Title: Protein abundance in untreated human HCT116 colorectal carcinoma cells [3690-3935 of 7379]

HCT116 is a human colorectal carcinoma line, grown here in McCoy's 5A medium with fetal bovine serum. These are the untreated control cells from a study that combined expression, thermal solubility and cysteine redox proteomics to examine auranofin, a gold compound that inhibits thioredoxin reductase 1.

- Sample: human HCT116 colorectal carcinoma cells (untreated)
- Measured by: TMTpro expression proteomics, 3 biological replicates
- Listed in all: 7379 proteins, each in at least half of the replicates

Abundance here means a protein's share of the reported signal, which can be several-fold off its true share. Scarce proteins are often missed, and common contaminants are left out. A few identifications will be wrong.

E3 ubiquitin-protein ligase RING1 (RING1): 12 ppm; Lymphoid-specific helicase (HELLS): 12 ppm; 3-phosphoinositide-dependent protein kinase 1 (PDPK1): 12 ppm; 2-hydroxyacyl-CoA lyase 1 (HACL1): 12 ppm; Sodium/hydrogen exchanger 7 (SLC9A7): 12 ppm; RAB7A-interacting MON1-CCZ1 complex subunit 1 (RIMOC1): 12 ppm; Procollagen-lysine,2-oxoglutarate 5-dioxygenase 2 (PLOD2): 12 ppm; Transcription factor MafF (MAFF): 12 ppm; Transmembrane protein 230 (TMEM230): 12 ppm.
Spectrin beta chain, non-erythrocytic 5 (SPTBN5): 12 ppm; RanBP-type and C3HC4-type zinc finger-containing protein 1 (RBCK1): 12 ppm; Retinoid-binding protein 7 (RBP7): 12 ppm; Coiled-coil domain-containing protein 134 (CCDC134): 12 ppm; RUS family member 1 (RUSF1): 12 ppm; Transmembrane protein 87B (TMEM87B): 12 ppm; Axin interactor, dorsalization-associated protein (AIDA): 12 ppm; RCC1-like G exchanging factor-like protein (RCC1L): 12 ppm; Influenza virus NS1A-binding protein (IVNS1ABP): 12 ppm.
Metaxin-3 (MTX3): 12 ppm; Charged multivesicular body protein 6 (CHMP6): 12 ppm; Progranulin (GRN): 12 ppm; Large ribosomal subunit protein mL42 (MRPL42): 12 ppm; Dolichyl-diphosphooligosaccharide--protein glycosyltransferase subunit DAD1 (DAD1): 11 ppm; 6-phosphofructo-2-kinase/fructose-2,6-bisphosphatase 3 (PFKFB3): 11 ppm; Histone RNA hairpin-binding protein (SLBP): 11 ppm; FK506-binding protein 15 (FKBP15): 11 ppm; Lysine-specific histone demethylase 1A (KDM1A): 11 ppm.
Ribosomal protein eS27-like (RPS27L): 11 ppm; RING finger and CHY zinc finger domain-containing protein 1 (RCHY1): 11 ppm; E3 ubiquitin-protein ligase TRIM56 (TRIM56): 11 ppm; Tax1-binding protein 3 (TAX1BP3): 11 ppm; Cyclic AMP-responsive element-binding protein 1 (CREB1): 11 ppm; Tapasin (TAPBP): 11 ppm; Cytochrome c oxidase assembly factor 3 homolog, mitochondrial (COA3): 11 ppm; PIN2/TERF1-interacting telomerase inhibitor 1 (PINX1): 11 ppm; Protein phosphatase 1H (PPM1H): 11 ppm.
Ribosome production factor 2 homolog (RPF2): 11 ppm; Bromodomain adjacent to zinc finger domain protein 2A (BAZ2A): 11 ppm; Casein kinase I isoform delta (CSNK1D): 11 ppm; Tubulin-specific chaperone E (TBCE): 11 ppm; COMM domain-containing protein 5 (COMMD5): 11 ppm; 5-aminolevulinate synthase, non-specific, mitochondrial (ALAS1): 11 ppm; Protein FAM177A1 (FAM177A1): 11 ppm; SHC SH2 domain-binding protein 1 (SHCBP1): 11 ppm; Galectin-related protein (LGALSL): 11 ppm.
N-acetylglucosamine-1-phosphodiester alpha-N-acetylglucosaminidase (NAGPA): 11 ppm; Zinc finger protein 609 (ZNF609): 11 ppm; RNA-binding protein 6 (RBM6): 11 ppm; ADP-ribose glycohydrolase MACROD1 (MACROD1): 11 ppm; Integrator complex subunit 11 (INTS11): 11 ppm; Kinesin-like protein KIFC1 (KIFC1): 11 ppm; Exocyst complex component 7 (EXOC7): 11 ppm; AN1-type zinc finger protein 2B (ZFAND2B): 11 ppm; Serine/threonine-protein kinase VRK1 (VRK1): 11 ppm.
Endophilin-B1 (SH3GLB1): 11 ppm; E3 ubiquitin-protein ligase ZNF598 (ZNF598): 11 ppm; Guanine nucleotide-binding protein subunit beta-like protein 1 (GNB1L): 11 ppm; Armadillo repeat-containing protein 10 (ARMC10): 11 ppm; Exportin-T (XPOT): 11 ppm; Latent-transforming growth factor beta-binding protein 4 (LTBP4): 11 ppm; Deubiquitinase DESI2 (DESI2): 11 ppm; Zinc finger HIT domain-containing protein 3 (ZNHIT3): 11 ppm; NEDD8-conjugating enzyme UBE2F (UBE2F): 11 ppm.
Rho-related GTP-binding protein RhoF (RHOF): 11 ppm; Protein Mis18-beta (OIP5): 11 ppm; Integrator complex subunit 2 (INTS2): 11 ppm; N-alpha-acetyltransferase 30 (NAA30): 11 ppm; Nuclear factor 1 C-type (NFIC): 11 ppm; Sister chromatid cohesion protein PDS5 homolog B (PDS5B): 11 ppm; Methionine synthase (MTR): 11 ppm; Glycosaminoglycan xylosylkinase (FAM20B): 11 ppm; Polycomb protein EED (EED): 11 ppm.
Microtubule-associated protein RP/EB family member 2 (MAPRE2): 11 ppm; Protein O-mannose kinase (POMK): 11 ppm; Terminal uridylyltransferase 7 (TUT7): 11 ppm; Testis-specific Y-encoded-like protein 1 (TSPYL1): 11 ppm; Cyclin-dependent kinase 6 (CDK6): 11 ppm; Transmembrane protein 41B (TMEM41B): 11 ppm; Urokinase-type plasminogen activator (PLAU): 11 ppm; Protein misato homolog 1 (MSTO1): 11 ppm; Mothers against decapentaplegic homolog 5 (SMAD5): 11 ppm.
Cleavage and polyadenylation specificity factor subunit 2 (CPSF2): 11 ppm; GPN-loop GTPase 3 (GPN3): 11 ppm; Acidic fibroblast growth factor intracellular-binding protein (FIBP): 11 ppm; PCI domain-containing protein 2 (PCID2): 11 ppm; Phospholipid-transporting ATPase IF (ATP11B): 11 ppm; Coiled-coil domain-containing protein 22 (CCDC22): 11 ppm; Lysophosphatidylcholine acyltransferase 2 (LPCAT2): 11 ppm; Splicing factor, suppressor of white-apricot homolog (SFSWAP): 11 ppm; Transmembrane emp24 domain-containing protein 3 (TMED3): 11 ppm.
Protein NipSnap homolog 3A (NIPSNAP3A): 11 ppm; RNA-binding protein 12B (RBM12B): 11 ppm; Phosphopantothenoylcysteine decarboxylase (PPCDC): 11 ppm; Transmembrane protein 192 (TMEM192): 11 ppm; Bcl2-associated agonist of cell death (BAD): 11 ppm; HEAT repeat-containing protein 6 (HEATR6): 11 ppm; Protein AAR2 homolog (AAR2): 11 ppm; FHF complex subunit HOOK interacting protein 2A (FHIP2A): 11 ppm; Oxysterol-binding protein-related protein 3 (OSBPL3): 11 ppm.
Autophagy-related protein 101 (ATG101): 11 ppm; Protein FRG1 (FRG1): 11 ppm; Nuclear nucleic acid-binding protein C1D (C1D): 11 ppm; Zinc finger FYVE domain-containing protein 9 (ZFYVE9): 11 ppm; Nuclear factor NF-kappa-B p105 subunit (NFKB1): 11 ppm; Extracellular matrix organizing protein FRAS1 (FRAS1): 11 ppm; Cytoplasmic phosphatidylinositol transfer protein 1 (PITPNC1): 11 ppm; Vacuolar protein sorting-associated protein 18 homolog (VPS18): 11 ppm; tRNA-splicing endonuclease subunit Sen34 (TSEN34): 11 ppm.
Protein argonaute-3 (AGO3): 11 ppm; Gamma-tubulin complex component 3 (TUBGCP3): 11 ppm; Protein LSM14 homolog B (LSM14B): 11 ppm; Syntaxin-4 (STX4): 11 ppm; Cell death regulator Aven (AVEN): 11 ppm; BRCA1-A complex subunit RAP80 (UIMC1): 11 ppm; GH3 domain-containing protein (GHDC): 11 ppm; Ubiquitin carboxyl-terminal hydrolase 8 (USP8): 11 ppm; Neurogenic locus notch homolog protein 1 (NOTCH1): 11 ppm.
p21-activated protein kinase-interacting protein 1 (PAK1IP1): 11 ppm; Myotubularin (MTM1): 11 ppm; RAC-alpha serine/threonine-protein kinase (AKT1): 11 ppm; Double-strand break repair protein MRE11 (MRE11): 11 ppm; Tumor necrosis factor receptor superfamily member 6B (TNFRSF6B): 11 ppm; Arf-GAP with SH3 domain, ANK repeat and PH domain-containing protein 1 (ASAP1): 11 ppm; FLYWCH family member 2 (FLYWCH2): 11 ppm; Large ribosomal subunit protein mL51 (MRPL51): 11 ppm; Protein FMC1 homolog (FMC1): 11 ppm.
Zinc finger CCHC-type and RNA-binding motif-containing protein 1 (ZCRB1): 11 ppm; Electron transfer flavoprotein-ubiquinone oxidoreductase, mitochondrial (ETFDH): 11 ppm; DNA polymerase delta subunit 3 (POLD3): 11 ppm; CD99 antigen (CD99): 11 ppm; Ubiquitin carboxyl-terminal hydrolase 3 (USP3): 11 ppm; Nipped-B-like protein (NIPBL): 11 ppm; Trinucleotide repeat-containing gene 6A protein (TNRC6A): 11 ppm; Multiple myeloma tumor-associated protein 2 (MMTAG2): 11 ppm; DET1- and DDB1-associated protein 1 (DDA1): 11 ppm.
Sideroflexin-3 (SFXN3): 11 ppm; Vesicle transport protein SEC20 (BNIP1): 11 ppm; Kinesin light chain 3 (KLC3): 11 ppm; U3 small nucleolar RNA-associated protein 25 homolog (UTP25): 10 ppm; Protein Njmu-R1 (C17orf75): 10 ppm; CDK2-associated and cullin domain-containing protein 1 (CACUL1): 10 ppm; AT-rich interactive domain-containing protein 4B (ARID4B): 10 ppm; Homer protein homolog 1 (HOMER1): 10 ppm; Cilia- and flagella-associated protein 298 (CFAP298): 10 ppm.
Sodium/myo-inositol cotransporter (SLC5A3): 10 ppm; Gem-associated protein 7 (GEMIN7): 10 ppm; Zinc finger CCCH domain-containing protein 8 (ZC3H8): 10 ppm; Serine/threonine-protein kinase A-Raf (ARAF): 10 ppm; Transmembrane emp24 domain-containing protein 5 (TMED5): 10 ppm; SURP and G-patch domain-containing protein 1 (SUGP1): 10 ppm; Acetyl-coenzyme A transporter 1 (SLC33A1): 10 ppm; Chloride channel CLIC-like protein 1 (CLCC1): 10 ppm; FH1/FH2 domain-containing protein 1 (FHOD1): 10 ppm.
Choline/ethanolamine transporter FLVCR1 (FLVCR1): 10 ppm; Protein CASC3 (CASC3): 10 ppm; DNA/RNA-binding protein KIN17 (KIN): 10 ppm; Rho GTPase-activating protein 27 (ARHGAP27): 10 ppm; Suppressor of SWI4 1 homolog (PPAN): 10 ppm; Ras-related protein Rap-1A (RAP1A): 10 ppm; Transcription initiation factor IIB (GTF2B): 10 ppm; Core histone macro-H2A.2 (MACROH2A2): 10 ppm; Vacuolar ATPase assembly protein VMA12 (VMA12): 10 ppm.
ADP-ribosylation factor-like protein 1 (ARL1): 10 ppm; Mannosyl-oligosaccharide 1,2-alpha-mannosidase IA (MAN1A1): 10 ppm; Mediator of RNA polymerase II transcription subunit 23 (MED23): 10 ppm; Poly(rC)-binding protein 3 (PCBP3): 10 ppm; MMS19 nucleotide excision repair protein homolog (MMS19): 10 ppm; Man(5)GlcNAc(2)-PP-dolichol translocation protein RFT1 (RFT1): 10 ppm; 2-oxoglutarate and iron-dependent oxygenase JMJD4 (JMJD4): 10 ppm; Ubiquitin carboxyl-terminal hydrolase 36 (USP36): 10 ppm; Nuclear receptor corepressor 2 (NCOR2): 10 ppm.
Calcium/calmodulin-dependent protein kinase type II subunit gamma (CAMK2G): 10 ppm; Syntaxin-10 (STX10): 10 ppm; Baculoviral IAP repeat-containing protein 5 (BIRC5): 10 ppm; Formylglycine-generating enzyme (SUMF1): 10 ppm; Dickkopf-related protein 1 (DKK1): 10 ppm; Unconventional myosin-IXb (MYO9B): 10 ppm; Condensin complex subunit 2 (NCAPH): 10 ppm; Microtubule cross-linking factor 1 (MTCL1): 10 ppm; Endophilin-B2 (SH3GLB2): 10 ppm.
Golgi to ER traffic protein 4 homolog (GET4): 10 ppm; Threonine synthase-like 1 (THNSL1): 10 ppm; Sodium bicarbonate cotransporter 3 (SLC4A7): 10 ppm; N-acetylgalactosamine-6-sulfatase (GALNS): 10 ppm; ATP-binding cassette sub-family B member 6 (ABCB6): 10 ppm; Integrator complex assembly factor BRAT1 (BRAT1): 10 ppm; Small ribosomal subunit protein bS1m (MRPS28): 10 ppm; Heterogeneous nuclear ribonucleoprotein L-like (HNRNPLL): 10 ppm; Claudin-3 (CLDN3): 10 ppm.
PIH1 domain-containing protein 1 (PIH1D1): 10 ppm; Small ribosomal subunit protein mS35 (MRPS35): 10 ppm; Exocyst complex component 4 (EXOC4): 10 ppm; Bis(5'-adenosyl)-triphosphatase (FHIT): 10 ppm; ATP-dependent (S)-NAD(P)H-hydrate dehydratase (NAXD): 10 ppm; Transcription termination factor 3, mitochondrial (MTERF3): 10 ppm; Kinesin-like protein KIF1C (KIF1C): 10 ppm; Inositol polyphosphate 5-phosphatase OCRL (OCRL): 10 ppm; Golgin subfamily A member 1 (GOLGA1): 10 ppm.
Transmembrane protein 126A (TMEM126A): 9.9 ppm; Phosphatidylinositol 4-phosphate 3-kinase C2 domain-containing subunit alpha (PIK3C2A): 9.9 ppm; Partitioning defective 6 homolog beta (PARD6B): 9.9 ppm; Very long chain fatty acid elongase 5 (ELOVL5): 9.9 ppm; Tight junction-associated protein 1 (TJAP1): 9.9 ppm; RNA-binding protein PNO1 (PNO1): 9.9 ppm; Protein SCO2 homolog, mitochondrial (SCO2): 9.9 ppm; Alpha-1,3/1,6-mannosyltransferase ALG2 (ALG2): 9.9 ppm; Exocyst complex component 1 (EXOC1): 9.9 ppm.
SEC14-like protein 4 (SEC14L4): 9.9 ppm; Rho GTPase-activating protein 26 (ARHGAP26): 9.9 ppm; Transmembrane protein 263 (TMEM263): 9.9 ppm; Acyl-coenzyme A diphosphatase NUDT19 (NUDT19): 9.9 ppm; DNA topoisomerase 3-beta-1 (TOP3B): 9.8 ppm; Mannosyl-oligosaccharide 1,2-alpha-mannosidase IB (MAN1A2): 9.8 ppm; Sin3 histone deacetylase corepressor complex component SDS3 (SUDS3): 9.8 ppm; Zinc finger MYM-type protein 3 (ZMYM3): 9.8 ppm; Coiled-coil domain-containing protein 90B, mitochondrial (CCDC90B): 9.8 ppm.
THO complex subunit 1 (THOC1): 9.8 ppm; Regulation of nuclear pre-mRNA domain-containing protein 1A (RPRD1A): 9.8 ppm; CUE domain-containing protein 1 (CUEDC1): 9.8 ppm; Mevalonate kinase (MVK): 9.8 ppm; Echinoderm microtubule-associated protein-like 3 (EML3): 9.7 ppm; SNARE-associated protein Snapin (SNAPIN): 9.7 ppm; Protein Churchill (CHURC1): 9.7 ppm; Choline/ethanolaminephosphotransferase 1 (CEPT1): 9.7 ppm; Splicing factor, arginine/serine-rich 19 (SCAF1): 9.7 ppm.
Mesoderm induction early response protein 1 (MIER1): 9.7 ppm; Nestin (NES): 9.7 ppm; Protrudin (ZFYVE27): 9.7 ppm; CREB-binding protein (CREBBP): 9.7 ppm; Forkhead box protein K2 (FOXK2): 9.7 ppm; Ras-related protein Rab-4B (RAB4B): 9.7 ppm; HIG1 domain family member 1A, mitochondrial (HIGD1A): 9.7 ppm; mRNA-capping enzyme (RNGTT): 9.7 ppm; Protein GPR108 (GPR108): 9.7 ppm.
U3 small nucleolar ribonucleoprotein protein IMP4 (IMP4): 9.7 ppm; 5'-AMP-activated protein kinase subunit beta-1 (PRKAB1): 9.7 ppm; Nucleolus and neural progenitor protein (NEPRO): 9.7 ppm; Coiled-coil and C2 domain-containing protein 1B (CC2D1B): 9.6 ppm; Motile sperm domain-containing protein 1 (MOSPD1): 9.6 ppm; Transcription factor JunD (JUND): 9.6 ppm; Tropomyosin alpha-1 chain (TPM1): 9.6 ppm; Pre-mRNA-splicing factor CWC22 homolog (CWC22): 9.6 ppm; Large ribosomal subunit protein mL49 (MRPL49): 9.6 ppm.
Mothers against decapentaplegic homolog 3 (SMAD3): 9.6 ppm; SURP and G-patch domain-containing protein 2 (SUGP2): 9.6 ppm; ELL-associated factor 1 (EAF1): 9.6 ppm.